**ST13 Hsp70 interacting protein (ST13), Felis catus**

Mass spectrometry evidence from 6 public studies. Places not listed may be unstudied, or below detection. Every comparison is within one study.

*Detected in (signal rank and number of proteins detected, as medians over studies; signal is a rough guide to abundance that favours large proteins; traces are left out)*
* oocytes: rank 250 of 3200 (1 study)
* renal medulla: rank 480 of 2400 (1 study)
* renal cortex: rank 530 of 2600 (1 study)
* heart: rank 320 of 530 (1 study)
* skeletal muscle: rank 630 of 2100 (1 study)
* connective tissue: rank 850 of 1800 (1 study)
* brain: rank 740 of 1300 (1 study)
* blood serum: rank 900 of 1600 (1 study)